prkcsh Glucosidase 2 subunit beta, Danio rerio

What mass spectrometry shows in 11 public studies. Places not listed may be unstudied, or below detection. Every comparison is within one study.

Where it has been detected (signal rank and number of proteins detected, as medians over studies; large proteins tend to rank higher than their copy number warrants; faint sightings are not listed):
- sperm: rank 730 of 4700 (1 study)
- liver: rank 870 of 5200 (1 study)
- larval trunk: rank 1000 of 5700 (1 study)
- gut: rank 330 of 480 (1 study)
- embryo: rank 1500 of 7700 (1 study)
- PAC2 cells: rank 1400 of 6400 (1 study)
- endothelial cells: rank 870 of 2000 (1 study)
- atrium: rank 1900 of 5300 (1 study)
- eye: rank 1400 of 2700 (1 study)
- ventricle: rank 2200 of 5000 (1 study)
- larva: rank 2100 of 3700 (2 studies, 810 to 3300)

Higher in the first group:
- zebrafish PAC2 embryonic cell line cultured cells | day 14 (stationary phase) vs day 8 (exponential phase) | 1.7x (n=4)